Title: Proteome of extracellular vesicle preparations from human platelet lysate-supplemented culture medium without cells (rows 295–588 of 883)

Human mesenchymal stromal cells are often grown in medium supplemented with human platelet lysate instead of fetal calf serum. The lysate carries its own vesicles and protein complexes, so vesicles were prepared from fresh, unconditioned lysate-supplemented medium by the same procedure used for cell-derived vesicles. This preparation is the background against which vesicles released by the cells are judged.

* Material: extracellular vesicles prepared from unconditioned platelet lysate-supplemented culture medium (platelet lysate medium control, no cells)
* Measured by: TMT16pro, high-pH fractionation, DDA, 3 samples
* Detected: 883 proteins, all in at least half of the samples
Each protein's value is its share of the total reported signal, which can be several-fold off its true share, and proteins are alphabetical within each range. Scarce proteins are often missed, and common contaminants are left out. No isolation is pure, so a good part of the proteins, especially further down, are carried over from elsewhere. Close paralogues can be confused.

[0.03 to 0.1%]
Alpha-1B-glycoprotein (A1BG): usual location: secreted; Cytoplasmic aconitate hydratase (ACO1): usual location: cytoplasm and cytosol; Long-chain-fatty-acid--CoA ligase 4 (ACSL4): usual location: mitochondrion and peroxisome; Adenosylhomocysteinase (AHCY): usual location: cytoplasm and melanosome; Adenylate kinase isoenzyme 1 (AK1): usual location: cytoplasm; Angiopoietin-1 (ANGPT1): usual location: secreted; Angiopoietin-related protein 6 (ANGPTL6); Anoctamin-6 (ANO6): usual location: cell membrane; AP-1 complex subunit mu-1 (AP1M1).
AP-2 complex subunit alpha-1 (AP2A1): usual location: cell membrane and membrane; AP-2 complex subunit mu (AP2M1); AP-3 complex subunit beta-1 (AP3B1): usual location: cytoplasmic vesicle and clathrin-coated vesicle membrane; Adenine phosphoribosyltransferase (APRT): usual location: cytoplasm; Actin-related protein 2/3 complex subunit 3 (ARPC3): usual location: cytoplasm and cytoskeleton; Actin-related protein 2/3 complex subunit 5 (ARPC5): usual location: cytoplasm and cytoskeleton; Arf-GAP with SH3 domain, ANK repeat and PH domain-containing protein 1 (ASAP1); Sodium/potassium-transporting ATPase subunit alpha-1 (ATP1A1): usual location: cell membrane and basolateral cell membrane; Calmodulin (CALM1).
Calpain small subunit 1 (CAPNS1); Carbonyl reductase [NADPH] 1 (CBR1): usual location: cytoplasm; T-complex protein 1 subunit epsilon (CCT5); Claudin-3 (CLDN3): usual location: cell junction and tight junction; Claudin (CLDN5); C-type lectin domain family 1 member B (CLEC1B); C-Maf-inducing protein (CMIP); Cartilage oligomeric matrix protein (COMP); Carboxypeptidase B2 (CPB2).
Carboxypeptidase N catalytic chain (CPN1): usual location: secreted and extracellular space; Disheveled-associated activator of morphogenesis 1 (DAAM1): usual location: cytoplasm and cytoskeleton; Dynamin-2 (DNM2): usual location: cytoplasm and cytoskeleton; Docking protein 2 (DOK2); Dual specificity protein phosphatase 3 (DUSP3): usual location: nucleus and cytoplasm; Elongation factor 1-alpha 1 (EEF1A1): usual location: cytoplasm and nucleus; Eukaryotic translation initiation factor 2 subunit 2 (EIF2S2): usual location: cytoplasm and cytosol; Eukaryotic translation initiation factor 2 subunit 3 (EIF2S3): usual location: cytoplasm and cytosol; EMILIN-1 (EMILIN1): usual location: secreted and extracellular space.
Eukaryotic peptide chain release factor subunit 1 (ETF1); Coagulation factor XII (F12): usual location: secreted; Fibrillin-1 (FBN1): usual location: secreted and extracellular space; Ficolin-1 (FCN1): usual location: secreted and cell membrane; Protein flightless-1 homolog (FLII): usual location: nucleus and cytoplasm; Flotillin-2 (FLOT2); Glycine--tRNA ligase (GARS1): usual location: cytoplasm and cell projection; Rab GDP dissociation inhibitor alpha (GDI1): usual location: cytoplasm and Golgi; Guanine nucleotide-binding protein G(z) subunit alpha (GNAZ): usual location: membrane.
Guanine nucleotide-binding protein G(I)/G(S)/G(T) subunit beta-2 (GNB2): usual location: cytoplasm and perinuclear region; Guanine nucleotide-binding protein G(I)/G(S)/G(O) subunit gamma-5 (GNG5): usual location: cell membrane; Platelet glycoprotein Ib beta chain (GP1BB): usual location: membrane; Platelet glycoprotein V (GP5): usual location: membrane; Platelet glycoprotein IX (GP9): usual location: membrane; Glutathione peroxidase (GPX1); Glutathione peroxidase (GPX3); Glutathione S-transferase P (GSTP1); GTP-binding protein 2 (GTPBP2).
Guanylate cyclase soluble subunit alpha-1 (GUCY1A1): usual location: cytoplasm; Hepatocyte growth factor activator (HGFAC); Peroxisomal multifunctional enzyme type 2 (HSD17B4): usual location: peroxisome; Heat shock 70 kDa protein 4 (HSPA4); Insulin-like growth factor-binding protein complex acid labile subunit (IGFALS): usual location: secreted and extracellular space; Importin-7 (IPO7): usual location: cytoplasm and nucleus; Junctional adhesion molecule C (JAM3): usual location: cell membrane and cell junction; Kinesin-1 heavy chain (KIF5B): usual location: cytoplasm and cytoskeleton; Cytosol aminopeptidase (LAP3): usual location: cytoplasm.
Lymphocyte cytosolic protein 2 (LCP2); Leucine-rich repeat-containing protein 47 (LRRC47); Melanoma antigen family D, 2, isoform CRA_d (MAGED2); Dual-specificity mitogen-activated protein kinase kinase 2 (MAP2K2); 55 kDa erythrocyte membrane protein (MPP1): usual location: cell membrane and cell projection; C-1-tetrahydrofolate synthase, cytoplasmic (MTHFD1); Major vault protein (MVP): usual location: cytoplasm and nucleus; Myc target protein 1 (MYCT1); Neurobeachin-like protein 2 (NBEAL2): usual location: endoplasmic reticulum.
Nexilin (NEXN); Nidogen-1 (NID1): usual location: secreted and extracellular space; Obg-like ATPase 1 (OLA1); Alpha-1-acid glycoprotein 2 (ORM2): usual location: secreted; P2X purinoceptor 1 (P2RX1): usual location: cell membrane; Platelet-activating factor acetylhydrolase IB subunit beta (PAFAH1B1): usual location: cytoplasm and cytoskeleton; Multifunctional protein ADE2 (PAICS); Poly(rC)-binding protein 1 (PCBP1): usual location: nucleus and cytoplasm; Protein-L-isoaspartate O-methyltransferase (PCMT1).
Procollagen C-endopeptidase enhancer 1 (PCOLCE): usual location: secreted; HCG1985580, isoform CRA_c (PDCD6); Protein disulfide-isomerase A6 (PDIA6): usual location: endoplasmic reticulum and cell membrane; PDZ and LIM domain protein 1 (PDLIM1): usual location: cytoplasm and cytoskeleton; PDZ and LIM domain protein 7 (PDLIM7): usual location: cytoplasm and cytoskeleton; Phosphatidylethanolamine-binding protein 1 (PEBP1): usual location: cytoplasm; ATP-dependent 6-phosphofructokinase, liver type (PFKL): usual location: cytoplasm; N-acetylmuramoyl-L-alanine amidase (PGLYRP2): usual location: secreted and membrane; Platelet-activating factor acetylhydrolase (PLA2G7): usual location: secreted and extracellular space.
Plectin (PLEC): usual location: cytoplasm and cytoskeleton; Pleckstrin homology domain-containing family O member 2 (PLEKHO2); Phospholipid transfer protein (PLTP): usual location: secreted and nucleus; Phosphomevalonate kinase (PMVK): usual location: cytoplasm and cytosol; cAMP-dependent protein kinase type I-alpha regulatory subunit (PRKAR1A): usual location: cell membrane; Protein kinase C alpha type (PRKCA): usual location: cytoplasm and cell membrane; cGMP-dependent protein kinase 1 (PRKG1): usual location: cytoplasm; Proteasome subunit alpha type (PSMA2); Proteasome subunit alpha type-4 (PSMA4): usual location: cytoplasm and nucleus.
Proteasome subunit beta type-10 (PSMB10): usual location: cytoplasm and nucleus; Proteasome subunit beta type-8 (PSMB8); 26S proteasome regulatory subunit 7 (PSMC2): usual location: cytoplasm; 26S proteasome regulatory subunit 6B (PSMC4): usual location: cytoplasm and nucleus; 26S proteasome regulatory subunit 8 (PSMC5): usual location: cytoplasm and nucleus; 26S proteasome non-ATPase regulatory subunit 11 (PSMD11): usual location: nucleus and cytoplasm; 26S proteasome non-ATPase regulatory subunit 12 (PSMD12); Ras-related protein Rab-32 (RAB32): usual location: mitochondrion and cytoplasmic vesicle; Ras-related protein Rab-6B (RAB6B): usual location: Golgi and endoplasmic reticulum.
Ras-related protein Rab-8B (RAB8B); Ras-related C3 botulinum toxin substrate 1 (RAC1): usual location: cell membrane and melanosome; GTP-binding nuclear protein Ran (RAN); Regulator of G-protein signaling 6 (RGS6): usual location: cytoplasm and cytosol; Rho-related GTP-binding protein RhoF (RHOF): usual location: cell membrane and cytoplasm; Rho-associated protein kinase 1 (ROCK1): usual location: cytoplasm and cytoskeleton; Protein S100-A4 (S100A4): usual location: secreted and nucleus; Protein S100-A9 (S100A9): usual location: secreted and cytoplasm; Serine--tRNA ligase, cytoplasmic (SARS1): usual location: cytoplasm and nucleus.
Protein Z-dependent protease inhibitor (SERPINA10); Leukocyte elastase inhibitor (SERPINB1): usual location: secreted and cytoplasm; SH3 domain-binding glutamic acid-rich-like protein 3 (SH3BGRL3); Src kinase-associated phosphoprotein 2 (SKAP2): usual location: cytoplasm; Choline transporter-like protein 2 (SLC44A2): usual location: cell membrane and mitochondrion; Band 3 anion transport protein (SLC4A1); Synaptosomal-associated protein (SNAP23); Superoxide dismutase [Cu-Zn] (SOD1): usual location: cytoplasm and nucleus; Spectrin beta chain, erythrocytic (SPTB): usual location: cytoplasm and cytoskeleton.
Syntaxin-11 (STX11): usual location: membrane and Golgi; Sulfotransferase (SULT1A4); Sushi domain-containing protein 1 (SUSD1); Tyrosine-protein kinase SYK (SYK): usual location: cell membrane and cytoplasm; Transaldolase (TALDO1): usual location: nucleus and cytoplasm; Serine/threonine-protein kinase TAO1 (TAOK1): usual location: cytoplasm; Serine/threonine-protein kinase TAO3 (TAOK3): usual location: cytoplasm and cell membrane; Threonine--tRNA ligase 1, cytoplasmic (TARS1): usual location: cytoplasm; Transforming growth factor beta-1 proprotein (TGFB1): usual location: secreted and extracellular space.
Transforming growth factor beta-1-induced transcript 1 protein (TGFB1I1): usual location: cell junction and focal adhesion; Tight junction protein 2 (TJP2): usual location: cell junction and adherens junction; Transketolase (TKT); Tetraspanin-14 (TSPAN14): usual location: cell membrane; Tetraspanin-33 (TSPAN33): usual location: cell membrane and cell junction; Tubulin alpha-4A chain (TUBA4A): usual location: cytoplasm and cytoskeleton; Tubulin beta chain (TUBB): usual location: cytoplasm and cytoskeleton; Thymidine phosphorylase (TYMP); Ubiquitin-like modifier-activating enzyme 7 (UBA7): usual location: cytoplasm and nucleus.
Polyubiquitin-B (UBB); NEDD8-conjugating enzyme Ubc12 (UBE2M); (E3-independent) E2 ubiquitin-conjugating enzyme (UBE2O): usual location: cytoplasm and nucleus; Protein unc-13 homolog D (UNC13D): usual location: cytoplasm and membrane; Protein unc-45 homolog A (UNC45A): usual location: cytoplasm and perinuclear region; Intermembrane lipid transfer protein VPS13A (VPS13A): usual location: mitochondrion and endoplasmic reticulum; Tryptophan--tRNA ligase, cytoplasmic (WARS1): usual location: cytoplasm; Exportin-1 (XPO1): usual location: cytoplasm and nucleus; Exportin-7 (XPO7).
14-3-3 protein beta/alpha (YWHAB): usual location: cytoplasm and melanosome.

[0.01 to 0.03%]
ATP-binding cassette sub-family E member 1 (ABCE1): usual location: cytoplasm and mitochondrion; Abl interactor 1 (ABI1); Low molecular weight phosphotyrosine protein phosphatase (ACP1): usual location: cytoplasm; Alpha-centractin (ACTR1A): usual location: cytoplasm and cytoskeleton; Aflatoxin B1 aldehyde reductase member 2 (AKR7A2); Delta-aminolevulinic acid dehydratase (ALAD): usual location: cytoplasm and cytosol; Angiogenin (ANG): usual location: secreted and nucleus; Ankyrin-1 (ANK1): usual location: cytoplasm and cytoskeleton.
Aminopeptidase N (ANPEP): usual location: cell membrane; Annexin A1 (ANXA1): usual location: nucleus and cytoplasm; Annexin A2 (ANXA2): usual location: secreted and extracellular space; AP-1 complex subunit beta-1 (AP1B1): usual location: Golgi and cytoplasmic vesicle; AP-2 complex subunit beta (AP2B1); Apolipoprotein A-V (APOA5): usual location: secreted and early endosome; DCC-interacting protein 13-beta (APPL2): usual location: early endosome membrane and nucleus; Archain 1, isoform CRA_a (ARCN1).
ADP-ribosylation factor 4 (ARF4); Rho GTPase-activating protein 1 (ARHGAP1): usual location: cytoplasm; Rho GTPase-activating protein 10 (ARHGAP10): usual location: cytoplasm and perinuclear region; Rho GDP-dissociation inhibitor 2 (ARHGDIB); Bifunctional purine biosynthesis protein ATIC (ATIC): usual location: cytoplasm and cytosol; Zinc-alpha-2-glycoprotein (AZGP1): usual location: secreted; Beta-2-microglobulin (B2M): usual location: secreted and cell surface; BPI fold-containing family B member 1 (BPIFB1): usual location: secreted.
Carbonic anhydrase 2 (CA2): usual location: cytoplasm and cell membrane; Monocyte differentiation antigen CD14 (CD14): usual location: cell membrane and secreted; CD82 antigen (CD82): usual location: cell membrane and cytoplasmic vesicle; Complement factor D (CFD); Chitinase domain-containing protein 1 (CHID1): usual location: secreted and lysosome; Tetranectin (CLEC3B); 2',3'-cyclic-nucleotide 3'-phosphodiesterase (CNP): usual location: membrane and melanosome; Coatomer subunit beta (COPB1).
Coatomer subunit beta' (COPB2): usual location: cytoplasm and cytosol; COP9 constitutive photomorphogenic-like protein subunit 4 isoform 2 (COPS4); Coactosin-like protein (COTL1): usual location: cytoplasm and cytoskeleton; Carboxypeptidase N subunit 2 (CPN2): usual location: secreted; Copine-1 (CPNE1); Dual adapter for phosphotyrosine and 3-phosphotyrosine and 3-phosphoinositide (DAPP1): usual location: cytoplasm and membrane; Drebrin (DBN1); ATP-dependent RNA helicase DDX3X (DDX3X).
Docking protein 3 (DOK3); Destrin (DSTN); Cytoplasmic dynein 1 heavy chain 1 (DYNC1H1): usual location: cytoplasm and cytoskeleton; EH domain-containing protein 4 (EHD4); Eukaryotic translation initiation factor 3 subunit B (EIF3B): usual location: cytoplasm and stress granule; Eukaryotic translation initiation factor 3 subunit L (EIF3L); S-formylglutathione hydrolase (ESD); Extended synaptotagmin-1 (ESYT1): usual location: endoplasmic reticulum and cell membrane.
Proteinase-activated receptor 4 (F2RL3): usual location: cell membrane; Farnesyl diphosphate synthase (Farnesyl pyrophosphate synthetase, dimethylallyltranstransferase, geranyltranstransferase), isoform CRA_a (FDPS); Fibrinogen-like protein 1 (FGL1): usual location: secreted; Galactokinase (GALK1); Golgi-associated plant pathogenesis-related protein 1 (GLIPR2); Glucose-6-phosphate isomerase (GPI); Glyoxylate reductase/hydroxypyruvate reductase (GRHPR); Eukaryotic peptide chain release factor GTP-binding subunit ERF3A (GSPT1).
HLA class I histocompatibility antigen, B alpha chain (HLA-B): usual location: cell membrane and endoplasmic reticulum; Heat shock protein beta-1 (HSPB1): usual location: cytoplasm and nucleus; Isocitrate dehydrogenase [NADP] cytoplasmic (IDH1): usual location: cytoplasm and cytosol; Cation-independent mannose-6-phosphate receptor (IGF2R): usual location: Golgi and endosome membrane; Insulin-like growth factor binding protein 3 (IGFBP3); Type I inositol 1,4,5-trisphosphate 5-phosphatase (INPP5A); IST1 homolog (IST1); Uncharacterized protein KIAA0513 (KIAA0513): usual location: cytoplasm.
Importin subunit beta-1 (KPNB1): usual location: cytoplasm and nucleus; Laminin subunit gamma-1 (LAMC1): usual location: secreted and extracellular space; LIM and SH3 domain protein 1 (LASP1); Lipopolysaccharide-binding protein (LBP): usual location: secreted and cytoplasmic granule membrane; Mannosyl-oligosaccharide 1,2-alpha-mannosidase IA (MAN1A1): usual location: Golgi; Methionine aminopeptidase 1 (METAP1): usual location: cytoplasm; Unconventional myosin-Ic (MYO1C); Nucleosome assembly protein 1-like 1 (NAP1L1).
Asparagine--tRNA ligase, cytoplasmic (NARS1): usual location: cytoplasm; Nucleoside diphosphate kinase A (NME1); Neuropilin-1 (NRP1); Cytosolic 5'-nucleotidase 3A (NT5C3A): usual location: cytoplasm and endoplasmic reticulum; Protein disulfide-isomerase (P4HB): usual location: endoplasmic reticulum and melanosome; Polyadenylate-binding protein (PABPC1); Protein deglycase DJ-1 (PARK7); Phosphatidylinositol 4,5-bisphosphate 3-kinase catalytic subunit beta isoform (PIK3CB): usual location: cytoplasm and nucleus.
Phosphatidylinositol 3-kinase regulatory subunit alpha (PIK3R1); N-fatty-acyl-amino acid synthase/hydrolase PM20D1 (PM20D1): usual location: secreted; Purine nucleoside phosphorylase (PNP): usual location: cytoplasm; Serine/threonine-protein phosphatase PP1-alpha catalytic subunit (PPP1CA): usual location: cytoplasm and nucleus; Protein phosphatase 3 catalytic subunit alpha (PPP3CA): usual location: cytoplasm and cell membrane; Peroxiredoxin-2 (PRDX2): usual location: cytoplasm; Peroxiredoxin-6 (PRDX6): usual location: cytoplasm and lysosome; 5'-AMP-activated protein kinase catalytic subunit alpha-1 (PRKAA1): usual location: cytoplasm and nucleus.
cAMP-dependent protein kinase type II-beta regulatory subunit (PRKAR2B): usual location: cytoplasm and cell membrane; Protein kinase C beta type (PRKCB): usual location: cytoplasm and nucleus; Phosphoribosyltransferase domain-containing protein 1 (PRTFDC1); Exopolyphosphatase PRUNE1 (PRUNE1): usual location: cytoplasm and nucleus; Proteasome subunit alpha type-1 (PSMA1); Proteasome subunit beta type-3 (PSMB3); Proteasome subunit beta type (PSMB7); Proteasome subunit beta type (PSMB9).
26S proteasome non-ATPase regulatory subunit 2 (PSMD2); Tyrosine-protein phosphatase non-receptor type 1 (PTPN1): usual location: endoplasmic reticulum; Tyrosine-protein phosphatase non-receptor type 12 (PTPN12): usual location: cytoplasm and cell junction; Dihydropteridine reductase (QDPR); Ras-related protein Rab-35 (RAB35); Ras-related protein Rab-5C (RAB5C): usual location: cell membrane and early endosome membrane; Ras-related protein Rab-6A (RAB6A): usual location: Golgi and cytoplasmic vesicle; Ras-related protein Ral-B (RALB): usual location: cell membrane and midbody.
Ras-related protein Rap-2b (RAP2B): usual location: recycling endosome membrane; Radixin (RDX): usual location: cell membrane and cytoplasm; Rho-related GTP-binding protein RhoG (RHOG): usual location: cell membrane; Ribonuclease inhibitor (RNH1): usual location: cytoplasm and nucleus; RNA-splicing ligase RtcB homolog (RTCB): usual location: nucleus and cytoplasm; RuvB-like 1 (RUVBL1): usual location: nucleus and nucleoplasm; Small COPII coat GTPase SAR1A (SAR1A): usual location: endoplasmic reticulum and Golgi; SCY1-like protein 2 (SCYL2).
Septin-2 (SEPT2); HCG2002594, isoform CRA_c (SEPT5); Septin 6, isoform CRA_b (SEPT6); Kallistatin (SERPINA4): usual location: secreted; Serpin B6 (SERPINB6); Serpin B9 (SERPINB9): usual location: cytoplasm; Protein SLFN14 (SLFN14): usual location: nucleus; Beta-1-syntrophin (SNTB1): usual location: cell membrane and sarcolemma.
Sorting nexin-2 (SNX2): usual location: early endosome membrane and cell projection; Hsc70-interacting protein (ST13): usual location: cytoplasm; Serine/threonine-protein kinase 24 (STK24); Syntaxin-binding protein 3 (STXBP3): usual location: cytoplasm and cytosol; Transcription elongation factor B polypeptide 2 (TCEB2); Protein TFG (TFG); Tenascin-X (TNXB); Tropomyosin beta chain (TPM2): usual location: cytoplasm and cytoskeleton.
Tetraspanin-32 (TSPAN32); Tetraspanin (TSPAN9); Titin (TTN): usual location: cytoplasm and nucleus; Protein tweety homolog 3 (TTYH3): usual location: cell membrane; Tubulin beta-4B chain (TUBB4B): usual location: cytoplasm and cytoskeleton; UDP-glucose:glycoprotein glucosyltransferase 1 (UGGT1): usual location: endoplasmic reticulum; Regulator of nonsense transcripts 1 (UPF1): usual location: cytoplasm and p-body; Uroporphyrinogen decarboxylase (UROD): usual location: cytoplasm and cytosol.
Ubiquitin carboxyl-terminal hydrolase 14 (USP14); Valine--tRNA ligase (VARS); Vacuolar protein sorting-associated protein 4B (VPS4B): usual location: late endosome membrane; Xaa-Pro aminopeptidase 1 (XPNPEP1): usual location: cytoplasm and cytosol.